FAAH Fatty-acid amide hydrolase 1 in Homo sapiens

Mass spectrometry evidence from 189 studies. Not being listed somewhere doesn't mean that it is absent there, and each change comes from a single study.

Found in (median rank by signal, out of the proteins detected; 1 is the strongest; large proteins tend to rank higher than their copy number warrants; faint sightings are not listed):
• CA1 region of hippocampus	no. 870 of 5300 (1 study)
• sperm	no. 690 of 2600 (9 studies, middle half 530 to 860)
• prostate tumor orthograft (Homo sapiens with Mus musculus)	no. 960 of 3000 (1 study)
• LNCaP cells	no. 1500 of 6000 (7 studies, 320 to 2500)
• patient-derived tumoroids	no. 1600 of 6600 (1 study)
• kidney tubulointerstitium	no. 1600 of 6800 (1 study)
• anterior lens capsule	no. 1500 of 5500 (1 study)
• urinary bladder	no. 820 of 1600 (1 study)
• SW1463 cells	no. 2100 of 8600 (1 study)
• cerebellum	no. 1400 of 3400 (2 studies, 1100 to 1700)
• prostate	no. 1600 of 4700 (2 studies, 1500 to 1800)
• semen	no. 1000 of 1800 (1 study)
• intestinal epithelial cell monolayers	no. 1900 of 5500 (1 study)
• prostate cancer organoids	no. 2200 of 7100 (1 study)
• entorhinal cortex	no. 1800 of 4800 (1 study)
• iPSC-derived cortical neurons	no. 1800 of 4600 (1 study)
• jejunal enteroids	no. 2200 of 6700 (1 study)
• white matter	no. 2200 of 6900 (1 study)
• prefrontal cortex	no. 2600 of 8500 (1 study)
• breast tumor	no. 2100 of 5700 (2 studies, 1200 to 3000)
• iPSC-derived cardiomyocytes	no. 2600 of 8600 (2 studies, 1200 to 4000)
• LS180 cells	no. 2900 of 11000 (1 study)
• testis	no. 1800 of 3900 (2 studies, 1400 to 2200)
• medulla oblongata	no. 1600 of 2900 (1 study)
• jejunal enterocytes	no. 2300 of 6200 (1 study)
• mammary xenograft tumor (Homo sapiens with Mus musculus)	no. 2700 of 8100 (1 study)
• colon organoids	no. 2600 of 7500 (1 study)
• jejunal mucosa	no. 2400 of 6400 (1 study)
• prostate cancer cells	no. 2800 of 8400 (2 studies, 1800 to 3800)
• intestine	no. 1600 of 2600 (1 study)
• kidney	no. 2100 of 4500 (3 studies, 1500 to 2500)
• pancreatic neuroendocrine neoplasm	no. 2600 of 7000 (1 study)
• craniopharyngioma	no. 1900 of 3600 (1 study)
• perirhinal cortex	no. 2300 of 4900 (1 study)
• colon goblet cells	no. 2700 of 6800 (1 study)
• Merkel cell carcinoma xenograft tumor (Homo sapiens with Mus musculus)	no. 3400 of 11000 (1 study)
• ML-2 cells	no. 2500 of 5800 (1 study)
• pancreatic islets	no. 2600 of 5800 (2 studies, 2000 to 3100)
• NCI-H660 cells	no. 3300 of 9500 (1 study)
• hepatocytes	no. 2200 of 4100 (5 studies, 1600 to 2300)
• enteroids	no. 2800 of 6300 (1 study)
• intestinal organoid monolayers (Homo sapiens with microbial community)	no. 2800 of 6300 (1 study)
• VCaP cells	no. 2800 of 6300 (2 studies, 2700 to 2900)
• DU145 cells	no. 2800 of 6000 (1 study)
• substantia nigra	no. 2600 of 5000 (2 studies, 2200 to 2900)
• SW620 cells	no. 3200 of 7900 (1 study)
• COR-L24 cells	no. 3300 of 8500 (1 study)
• MCF7-TR cells	no. 2000 of 3100 (1 study)
• retinal pigment epithelium	no. 3100 of 7100 (1 study)
• TT cells	no. 3300 of 8100 (1 study)
• induced hepatocytes	no. 2800 of 5900 (1 study)
• brain	no. 2400 of 4300 (2 studies, 2000 to 2900)
• dentate gyrus	no. 2600 of 4900 (1 study)
• bile duct	no. 2600 of 4600 (1 study)
• LNCaP AI cells	no. 3100 of 6700 (1 study)
• frontal cortex	no. 2800 of 5500 (2 studies, 1900 to 3800)
• blood neutrophils	no. 2500 of 4200 (4 studies, 1900 to 3100)
• primary hepatocytes	no. 2800 of 5400 (2 studies, 2400 to 3200)
• pancreas	no. 3000 of 6300 (2 studies, 2200 to 3900)
• iPSC-derived neurons	no. 3400 of 7600 (2 studies, 2700 to 4000)
• exocrine pancreas	no. 3000 of 5800 (2 studies, 2600 to 3300)
• KYSE-270 cells	no. 3600 of 8300 (1 study)
• hippocampus	no. 2700 of 4800 (3 studies, 790 to 3200)
• LGG275 astrocytoma cells	no. 2900 of 5300 (1 study)
• parietal cortex	no. 2400 of 3700 (1 study)
• kidney cortex	no. 3100 of 6200 (1 study)
• colorectal cancer organoids	no. 3100 of 6200 (1 study)
• temporal cortex	no. 2800 of 4800 (2 studies, 2400 to 3100)
• LS1034 cells	no. 3600 of 7900 (1 study)
• BT-20 cells	no. 3700 of 8100 (1 study)
• occipital artery	no. 2700 of 4200 (1 study)
• liver	no. 3000 of 5200 (10 studies, middle half 2600 to 3400)
• transplanted colon organoids	no. 2900 of 4700 (1 study)
• MM.1S cells	no. 3300 of 5900 (5 studies, 2500 to 4600)
• SKM-1 cells	no. 3400 of 6000 (1 study)
• MFM223 and MDA-MB-231 cells	no. 3600 of 6900 (1 study)
• MCF-7 cells	no. 3800 of 7300 (10 studies, middle half 2800 to 4100)
• colorectal tumor	no. 4400 of 10000 (1 study)
• temporal artery	no. 2900 of 4200 (1 study)
• peripheral blood leukemia cells	no. 3300 of 5500 (1 study)
• HT-29 cells	no. 4300 of 9100 (3 studies, 3900 to 5700)
• LS174T cells	no. 3500 of 6000 (1 study)
• adrenal gland	no. 3800 of 6900 (2 studies, 3700 to 3900)
• cerebral cortex	no. 3400 of 5600 (3 studies, 1800 to 3800)
• breast	no. 4000 of 7300 (1 study)
• SU.86.86 cells	no. 4100 of 7900 (1 study)
• U937 cells	no. 3900 of 6800 (2 studies, 3600 to 4100)
• MDA-MB-468 cells	no. 4400 of 8800 (2 studies, 4000 to 4900)
• neutrophils	no. 3400 of 5000 (1 study)
• lung	no. 4500 of 8800 (3 studies, 3300 to 7500)
• hippocampal graft (Homo sapiens with Mus musculus)	no. 4300 of 7600 (1 study)
• peripheral blood AML blasts	no. 3800 of 5500 (1 study)
• iPSC-derived dopaminergic neurons	no. 4800 of 8800 (1 study)
• HPAC cells	no. 4100 of 6100 (1 study)
• SaOS-2 cells	no. 4300 of 7000 (1 study)
• exocrine pancreas parenchyma	no. 4000 of 5900 (1 study)
• induced pluripotent stem cells	no. 4500 of 7500 (2 studies, 4200 to 4900)
• MCF7 and T47D cells	no. 4500 of 7400 (1 study)
• GP2d cells	no. 4200 of 6200 (1 study)
• MOLM-13 cells	no. 4600 of 7600 (2 studies, 4100 to 5200)
• SW480 cells	no. 4900 of 8500 (3 studies, 3300 to 5200)
• Flp-In T-REx 293 cells	no. 4900 of 8300 (1 study)
• articular chondrocytes	no. 4600 of 7200 (1 study)
• liver metastasis	no. 4500 of 7000 (1 study)
• 22Rv1 cells	no. 4500 of 7000 (2 studies, 4500 to 4600)
• KM12 cells	no. 4500 of 6700 (1 study)
• leukemic stem/progenitor cells	no. 4900 of 7800 (1 study)
• MCF10A cells	no. 4800 of 7300 (4 studies, 3500 to 5800)
• T47D cells	no. 4700 of 6900 (1 study)
• ovarian tumor	no. 5100 of 7700 (2 studies, 4000 to 6200)
• Jurkat cells	no. 5100 of 7500 (1 study)
• iPSC-derived retinal pigment epithelium	no. 5100 of 7600 (1 study)
• medulloblastoma	no. 5400 of 8200 (1 study)
• medulloblastoma tumor	no. 5500 of 8300 (1 study)
• HEK293 cells	no. 5600 of 8700 (3 studies, 4900 to 7100)
• HCT116 cells	no. 5800 of 8700 (2 studies, 4100 to 7500)
• mobilized peripheral blood CD34+ cells	no. 5800 of 8300 (1 study)

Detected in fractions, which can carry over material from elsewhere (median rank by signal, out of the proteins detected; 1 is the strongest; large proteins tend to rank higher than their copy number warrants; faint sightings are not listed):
• retinal pigment epithelium, mitochondria-enriched fraction	no. 240 of 4100 (1 study)
• brain white matter, myelin	no. 720 of 4600 (1 study)
• angular gyrus, sarkosyl-insoluble fraction	no. 1300 of 7500 (1 study)
• retina, RIPA buffer extract	no. 1200 of 4600 (1 study)

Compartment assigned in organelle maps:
• endoplasmic reticulum (UniProt gives endomembrane system and cytoplasm)	Flp-In 293 cells, iNeurons

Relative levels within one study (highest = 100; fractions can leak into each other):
• prostate cancer cell lines 100, stomach cancer cell lines 44, large intestine cancer cell lines 41, endometrium cancer cell lines 35, down to autonomic ganglia cancer cell lines 3
• MCF7 cells 100, HCC70 cells 88, SK-BR-3 cells 73, HCC1187 cells 71, down to BT-549 cells 21
• HCC1419 cells 100, MCF7 cells 83, BT-20 cells 45, T47D cells 42, down to MDA-MB-157 cells 21
• MDA-MB-453 cells 100, HCC2157 cells 97, SUM185PE cells 80, HCC1599 cells 72, down to BT-549 cells 26
• ML-2 cells 100, MM1 cells 56, SKM-1 cells 55, MOLM-13 cells 32, down to U-937 cells 8
• COG-LL-394h cells 100, MHH-CALL-3 cells 95, COG-LL-402h cells 91, KARPAS-45 cells 75, down to NALM-16 cells 6

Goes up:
• human 22Rv1 prostate cancer cells vs human RWPE-1 benign prostate epithelial cells; 22Rv1 prostate cancer cells vs benign RWPE-1 cells, both in MEM: quantified only in 22Rv1 (n=3)
• surgically resected breast tissue from patients with triple-negative breast cancer; triple-negative breast tumor vs matched adjacent non-tumor tissue: 1.7× (n=9)
• 10-week cortical organoids differentiated from human induced pluripotent stem cells vs human induced pluripotent stem cells (UCLiOO017-A-1 line); cortical organoids (BrainPhys medium) vs undifferentiated iPSCs: quantified only in BrainPhys organoid (n=3)
• human neural stem cells differentiated in culture for 14 days vs human neural stem cells in culture; 14 days of differentiation (PBS) vs undifferentiated: quantified only in PBS (n=3)
• induced hepatocytes differentiated from human iPSCs in culture vs human induced pluripotent stem cells; induced hepatocytes vs iPSCs, both control: 1.6× (n=5)
• human hiPSC-derived Ngn2-induced neurons vs human hiPSCs; Ngn2-induced neurons (18 days) vs hiPSCs: 8× (n=2)
• H9 human embryonic stem cells differentiating into induced neurons by NGN2 induction; day 1 vs day 0 of neuronal differentiation: 1.4× (n=2)
• H9 human embryonic stem cells differentiating into induced neurons by NGN2 induction; day 2 vs day 0 of neuronal differentiation: 1.4× (n=2)
• human iPSC-derived NGN2-induced glial-free excitatory neurons (igNeurons) differentiated from iPSCs; day 40 neurons vs undifferentiated iPSCs: quantified only in Day 40 (n=3)
• human iPSC-derived cells carrying doxycycline-inducible NGN2, cultured feeder-free; day 14 of neuronal induction vs undifferentiated iPSCs: 2.2× (n=3)
• human iPSC-derived cardiomyocytes; day 60 vs day 5 of maturation, cTnC D65A mutant: 4.9× (n=3)
• human induced pluripotent stem cells differentiated into keratinocytes in culture; day 17 of differentiation vs day 0: 2.1× (n=5)
• human KOLF2.1J iPSCs differentiated into neurons in culture; day 10 of neuronal differentiation vs undifferentiated iPSCs: 1.8× (n=5)
• human KOLF2.1J iPSCs differentiated into neurons in culture; day 14 of neuronal differentiation vs undifferentiated iPSCs: 2.3× (n=5)
• human KOLF2.1J iPSCs differentiated into neurons in culture; day 21 of neuronal differentiation vs undifferentiated iPSCs: 4.1× (n=5)
• human KOLF2.1J iPSCs differentiated into neurons in culture; day 28 of neuronal differentiation vs undifferentiated iPSCs: 4.6× (n=5)
• human Ff-I01 iPSCs differentiated into hepatocyte-like cells in 2D culture; day 4 of differentiation vs day 0 iPSCs: 1.8× (n=2)
• human Ff-I01 iPSCs differentiated into hepatocyte-like cells in 2D culture; day 7 of differentiation vs day 0 iPSCs: 4.3× (n=3)
• human Ff-I01 iPSCs differentiated into hepatocyte-like cells in 2D culture; day 9 of differentiation vs day 0 iPSCs: 5.9× (n=3)
• human Ff-I01 iPSCs differentiated into hepatocyte-like cells in 2D culture; day 11 of differentiation vs day 0 iPSCs: 5.6× (n=3); this study has 3 more such comparisons
• human jejunal enteroids derived from adult stem cells; apical-out suspension culture vs Matrigel culture, both in differentiation medium for 6 days: 1.5× (n=4)
• fresh-frozen tumour tissue from patients with liver or bile duct cancers; hepatocellular carcinoma vs intrahepatic cholangiocarcinoma on normal liver: 2.5× (n=6)
• human LNCaP prostate cancer cells vs human RWPE-1 benign prostate epithelial cells; LNCaP prostate cancer cells vs benign RWPE-1 cells, both in MEM: quantified only in LNCaP (n=3)
• human LNCaP cells; compound T (48 h) vs DMSO: 1.8× (n=3)
• human MCF7 breast cancer cells; STARD7 shRNA knockdown vs control shRNA: 2.5× (n=3)
• human PANC-1 pancreatic cancer cells; PRLX-93936 (500 nM, 10 h) vs DMSO: 1.8× (n=3)
• human PANC-1 pancreatic cancer cells; RMC-7977 (168 h) vs DMSO: 3× (n=3)
• human U1 promonocytic cells latently infected with HIV-1; DON vs untreated: 1.4× (n=3)
• human U1 promonocytic cells latently infected with HIV-1; DON plus prostratin vs untreated: 1.3× (n=3)
• human U937 promonocytic cells; DON vs untreated: 1.6× (n=3)
• human U937 promonocytic cells; DON plus prostratin vs untreated: 1.6× (n=3)

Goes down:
• adrenal gland tissue from children; adrenocortical tumour vs normal adrenal tissue: 1.9× (n=32)
• purified blood neutrophil granulocytes from humans; leukocyte adhesion deficiency vs healthy: 3.2× (n=3)
• cultured human cells; covalent PIN1 inhibitor CL41 vs DMSO: 1.4× (n=2)
• cultured human cells; covalent PIN1 inhibitor CL71 vs DMSO: 1.5× (n=2)
• embryoid bodies differentiated from human H9 embryonic stem cells vs human H9 embryonic stem cells; embryoid body differentiation vs undifferentiated stem cells: 1.3× (n=3)
• microdissected parenchymal regions of pancreas from pancreatic ductal adenocarcinoma patients; neoplastic parenchyma vs histologically healthy acinar parenchyma: 2.8× (n=9)
• laser-microdissected epithelial cells from human fallopian tube lesions and high-grade serous carcinoma; invasive carcinoma vs FOXJ1-negative epithelium: 2.5× (n=6)
• human HEK293 cells; COX6B1 knockout vs wild type: quantified only in Wild type (n=3)
• human HepG2 cells; PRMT6 knockout vs none, both in JMJD5 knockout cells: 1.5× (n=3)
• human iPSC-derived cells carrying doxycycline-inducible NGN2, cultured feeder-free; day 7 of neuronal induction vs undifferentiated iPSCs: 1.5× (n=3)
• intestinal biopsies (ileum or colon) from newly diagnosed, treatment-naive patients and healthy controls; Crohn's disease vs healthy control: 2.3× (n=67)
• human iPSC-derived endothelial cells vs human induced pluripotent stem cells; iPSC-derived endothelial cells (day 21) vs undifferentiated iPSCs: quantified only in iPSC (n=3)
• lung tissue of non-small cell lung cancer patients; lung tumor vs normal tumor-adjacent tissue: 2.3× (n=25)
• early-stage non-small cell lung cancer tumours; squamous cell carcinoma vs adenocarcinoma: 1.6× (n=32)
• early-stage non-small cell lung cancer tumours; large cell carcinoma vs adenocarcinoma: 1.5× (n=22)
• human induced pluripotent stem cell-derived retinal pigment epithelium monolayers; 12 h after enzymatic dissociation vs undissociated monolayer: 1.4× (n=3)
• human induced pluripotent stem cell-derived retinal pigment epithelium monolayers; 48 h after enzymatic dissociation vs undissociated monolayer: 1.9× (n=3)
• formalin-fixed paraffin-embedded testis biopsies from men with azoospermia; Sertoli cell only syndrome vs obstructive azoospermia with normal spermatogenesis: 2.3× (n=9)

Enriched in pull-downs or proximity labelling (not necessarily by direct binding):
• anti-GFP pull-downs from human MCF-7 cells overexpressing GFP-tagged proteins vs anti-GFP pull-downs from human MCF-7 cells overexpressing GFP; GFP-TSPN6 pull-down vs GFP alone: quantified only in GFP-TSPN6 (n=4)
• StcE E447D mucin pull-downs from human SK-BR-3 breast cancer cell lysate vs human SK-BR-3 breast cancer cell lysate; StcE E447D pull-down vs unenriched lysate: 16× (n=3)

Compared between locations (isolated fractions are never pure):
• extracellular vesicles isolated by density gradient from postmortem brain tissue of individuals with Alzheimer's disease; density fraction 4 (endo-lysosomal-enriched EVs) vs fraction 1 (plasma membrane-enriched EVs): 1.8× higher (n=8)
• extracellular vesicles isolated by density gradient from postmortem brain tissue of individuals with Alzheimer's disease; density fraction 7 (mitochondria-enriched EVs) vs fraction 4 (endo-lysosomal-enriched EVs): 2× higher (n=8)
• extracellular vesicles isolated by density gradient from postmortem brain tissue of individuals with Alzheimer's disease; density fraction 8 vs fraction 1: 3.2× higher (n=5)